**3,4,5-Trimethoxycinnamic acid**

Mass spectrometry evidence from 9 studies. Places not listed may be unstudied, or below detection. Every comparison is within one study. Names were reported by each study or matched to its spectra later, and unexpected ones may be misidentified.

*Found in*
* fruit (Eriobotrya japonica); 1 study
* blood plasma (Homo sapiens); 1 study
* plant tissue (Indigofera bungeana); 1 study
* blood serum (Mus musculus); 1 study
* CD8+ T cells (Mus musculus); 1 study
* fruit (Phoenix dactylifera); 1 study
* leaf (Piper); 1 study
* plant extract (Piper fimbriulatum); 1 study
* herbarium specimen (Solanum); 1 study
* herbarium specimen (Solanum asperum); 1 study